fen1-a Flap endonuclease 1-A in Xenopus laevis

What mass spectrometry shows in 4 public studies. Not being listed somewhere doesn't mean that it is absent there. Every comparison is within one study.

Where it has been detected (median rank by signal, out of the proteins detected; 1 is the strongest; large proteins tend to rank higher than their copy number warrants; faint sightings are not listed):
- oocytes	no. 960 of 5100 (1 study)

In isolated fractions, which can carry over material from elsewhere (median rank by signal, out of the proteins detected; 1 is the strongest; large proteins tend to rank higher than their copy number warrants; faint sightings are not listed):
- egg extract, chromatin	no. 370 of 1200 (1 study)

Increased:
- sperm chromatin re-isolated from Xenopus laevis egg extract; UV-C irradiated DNA vs untreated DNA: 15-fold (n=4)
- chromatin-bound proteins from sperm chromatin incubated in Xenopus laevis egg extract; UV-C (2000 J/m2) treated vs untreated sperm chromatin, both in mock-depleted extract: 3.8-fold (n=4)

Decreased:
- Xenopus laevis A6-MCI kidney epithelial cells (inducible Multicilin); dexamethasone (48 h) vs not induced: 1.8-fold (n=3)
- Xenopus laevis A6-MCI kidney epithelial cells (inducible Multicilin); dexamethasone (72 h) vs not induced: 2.5-fold (n=3)